Mus musculus Mtcl2 – Microtubule cross-linking factor 2

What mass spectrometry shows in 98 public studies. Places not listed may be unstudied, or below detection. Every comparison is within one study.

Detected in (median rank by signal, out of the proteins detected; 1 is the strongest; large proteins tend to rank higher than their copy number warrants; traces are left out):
- ML-1 cells	no. 1100 of 7000 (1 study)
- hippocampal neurons	no. 1300 of 7300 (2 studies, 840 to 1800)
- neocortex	no. 1200 of 5100 (1 study)
- embryo head	no. 1700 of 7400 (1 study)
- B16-F10 cells	no. 1700 of 7400 (1 study)
- spinal cord stem cell cultures	no. 1600 of 4900 (1 study)
- spinal cord neural stem cells	no. 1800 of 5400 (1 study)
- inhibitory forebrain neurons	no. 1600 of 3800 (1 study)
- neural stem cells	no. 2200 of 6500 (2 studies, 2100 to 2300)
- E0771 cells	no. 2200 of 6000 (1 study)
- muscle stem cells	no. 2400 of 6900 (1 study)
- IMG microglial cells	no. 2600 of 8100 (1 study)
- cortical neurons	no. 2300 of 6000 (5 studies, 1600 to 4100)
- lung tumor	no. 2000 of 4400 (1 study)
- cortical GFP-negative cells	no. 2100 of 4700 (1 study)
- cerebral microvessels	no. 1500 of 2300 (1 study)
- C2C12 cells	no. 2600 of 6100 (2 studies, 2500 to 2600)
- Ba/F3 cells	no. 2500 of 5700 (1 study)
- brown adipose tissue	no. 2500 of 5400 (2 studies, 1800 to 3200)
- fibroblasts	no. 3100 of 7900 (1 study)
- AML cells	no. 2700 of 5600 (1 study)
- embryonic cerebral cortex	no. 2800 of 6200 (2 studies, 2300 to 3300)
- bone marrow-derived macrophages	no. 3000 of 7100 (4 studies, 2600 to 3200)
- primary myoblasts	no. 2800 of 6000 (1 study)
- podocytes	no. 3200 of 7400 (1 study)
- microglia	no. 3000 of 6300 (7 studies, 1900 to 3900)
- cerebellum	no. 2600 of 4700 (2 studies, 1000 to 4200)
- forebrain	no. 3300 of 7600 (1 study)
- blood progenitor cells	no. 3500 of 8300 (1 study)
- anterior presomitic mesoderm	no. 3300 of 7500 (1 study)
- lung adenocarcinoma cells	no. 2900 of 5500 (1 study)
- somites	no. 3500 of 7500 (1 study)
- cerebral cortex	no. 3200 of 5700 (2 studies, 1300 to 5100)
- posterior presomitic mesoderm	no. 3700 of 7400 (1 study)
- primary neurons	no. 4100 of 9200 (1 study)
- immortalized bone marrow-derived macrophages	no. 3100 of 5100 (1 study)
- pancreatic islets	no. 3600 of 7000 (2 studies, 3400 to 3900)
- embryonic fibroblasts	no. 3700 of 6900 (9 studies, middle half 3200 to 4600)
- glomeruli	no. 4400 of 9700 (1 study)
- Hepa 1-6 cells	no. 4000 of 7800 (1 study)
- striatum	no. 4300 of 8300 (2 studies, 3400 to 5300)
- hepatoma cells	no. 4500 of 8600 (1 study)
- bEnd.3 cells	no. 3600 of 5600 (1 study)
- brain	no. 4300 of 7700 (6 studies, 540 to 5600)
- head	no. 3800 of 5800 (1 study)
- testis	no. 4800 of 8900 (2 studies, 2800 to 6700)
- lung fibroblasts	no. 4400 of 7100 (1 study)
- lung	no. 4500 of 7500 (6 studies, 2400 to 5600)
- cultured microglia	no. 4500 of 7000 (1 study)
- NIH-3T3 cells	no. 4500 of 6800 (1 study)
- astrocytes	no. 4600 of 6800 (2 studies, 4200 to 5100)
- spinal cord macrophages	no. 5200 of 8400 (1 study)
- ovary	no. 5100 of 7900 (1 study)
- kidney glomerulus	no. 5400 of 8800 (1 study)
- thalamus	no. 5500 of 8800 (1 study)
- kidney	no. 6100 of 11000 (1 study)

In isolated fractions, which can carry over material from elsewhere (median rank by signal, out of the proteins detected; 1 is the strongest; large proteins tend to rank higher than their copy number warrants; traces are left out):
- neocortex, polysomes	no. 370 of 2000 (1 study)
- neocortex, 80S ribosomes	no. 480 of 2200 (1 study)
- hippocampus, synaptic membranes	no. 550 of 2900 (1 study)
- striatum, synaptic membranes	no. 640 of 3000 (1 study)
- prefrontal cortex, synaptic membranes	no. 720 of 3100 (1 study)
- cerebellum, synaptic membranes	no. 820 of 3000 (1 study)
- C2C12 cells, nucleus	no. 1700 of 5800 (1 study)

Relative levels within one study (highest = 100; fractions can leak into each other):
- microglia 100, cultured microglia 19, BV-2 cells 8

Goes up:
- Compound 27 Elovl1 inhibitor (5 days) vs vehicle — cytoplasmic fraction of bone marrow cells from INR leukemic mice co-cultured with bone marrow endothelial cells — 1.7× (n=3)
- Compound 27 Elovl1 inhibitor (7 days) vs vehicle — membrane fraction of bone marrow cells from INR leukemic mice co-cultured with bone marrow endothelial cells — 2.4× (n=3)
- Acly shRNA knockdown vs control — mouse C3H10T1/2 cells — 1.6× (n=3)
- CYLD-deficient vs wild-type, day 4 of reprogramming — mouse embryonic fibroblasts and early iPSC colonies during reprogramming with Yamanaka factors — 2.9× (n=3)
- CDAHFD vs regular chow — liver of mice — quantified only in CDAHFD (n=6)
- Pkp2 conditional knockout vs control — right ventricle of mice — 1.7× (n=5)

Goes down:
- 4 weeks vs 1 week of age — brain of C57BL/6J mice — 2.9× (n=9)
- day 3 vs day 0 of reprogramming, wild-type — mouse embryonic fibroblasts and early iPSC colonies during reprogramming with Yamanaka factors — 1.6× (n=3)
- 200 nM halofuginone (5 h) vs untreated, in eIF2α S/S cells — mouse embryonic fibroblasts with wild-type eIF2α (S/S) — 1.4× (n=2)
- Slc6a6 (TauT) knockout vs wild type — Lin-negative leukemia stem cells sorted from spleens of leukemic mice — 2.5× (n=5)
- 32 °C vs 37 °C, both in 350 mOsm/l medium — quiescent primary lung fibroblasts from mice, grown to confluence in culture — 1.3× (n=2)
- IgE and IL-33 vs untreated — cultured primary mouse mast cells — 4× (n=4)
- IFN-γ activation vs resting — phagosomes isolated from RAW264.7 mouse macrophages — quantified only in resting (n=3)
- 4 weeks vs 1 week of age — spleen of C57BL/6J mice — 1.7× (n=10)

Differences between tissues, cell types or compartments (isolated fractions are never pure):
- cerebellum vs hippocampus, males — Mus musculus synaptic membranes — 1.6× lower (n=4)

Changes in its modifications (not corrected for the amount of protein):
- S1160 phosphorylation (E1U8D0): HBSS starvation (1 h) vs fed DMEM, in ULK1-re-expressing cells — ULK1/ULK2 double knockout mouse embryonic fibroblasts — 1.7× higher (n=5)
- S1162 phosphorylation (E1U8D0): Ybx1 shRNA knockdown vs non-targeting shRNA — mouse Ba/F3 pro-B cells expressing JAK2 V617F — 2.1× higher (n=4)
- S1163 phosphorylation (E1U8D0): Ybx1 shRNA knockdown vs non-targeting shRNA — mouse Ba/F3 pro-B cells expressing JAK2 V617F — 1.7× higher (n=4)
- S1251 phosphorylation (E1U8D0): Ybx1 shRNA knockdown vs non-targeting shRNA — mouse Ba/F3 pro-B cells expressing JAK2 V617F — 1.7× lower (n=4)
- S1251 phosphorylation (E1U8D0): HBSS starvation (1 h) vs fed DMEM, in ULK1-re-expressing cells — ULK1/ULK2 double knockout mouse embryonic fibroblasts — 1.7× higher (n=5)
- S1251 phosphorylation (E1U8D0): cisplatin (5 µM, 4 h) vs untreated — mouse embryonic stem cells grown in SILAC medium — 1.6× higher (n=6)
- S1405 phosphorylation (E1U8D0): JAK2 V617F vs wild-type JAK2, both untreated — mouse Ba/F3 pro-B cells expressing JAK2 — 1.6× lower (n=4)
- S1405 phosphorylation (E1U8D0): EPO vs untreated, wild-type JAK2 — mouse Ba/F3 pro-B cells expressing JAK2 — 2.1× lower (n=4)
- S1405 phosphorylation (E1U8D0): ruxolitinib and EPO vs EPO alone, wild-type JAK2 — mouse Ba/F3 pro-B cells expressing JAK2 — 2.4× higher (n=4)
- S1536 phosphorylation (E1U8D0): JAK2 V617F vs wild-type JAK2, both untreated — mouse Ba/F3 pro-B cells expressing JAK2 — 1.5× higher (n=4)
- S1536 phosphorylation (E1U8D0): ruxolitinib and EPO vs EPO alone, wild-type JAK2 — mouse Ba/F3 pro-B cells expressing JAK2 — 1.6× higher (n=4)
- S1536 phosphorylation (E1U8D0): Ybx1 shRNA knockdown vs non-targeting shRNA — mouse Ba/F3 pro-B cells expressing JAK2 V617F — 2× higher (n=4)
- S1553 phosphorylation (E1U8D0): JAK2 V617F vs wild-type JAK2, both untreated — mouse Ba/F3 pro-B cells expressing JAK2 — 2.5× higher (n=4)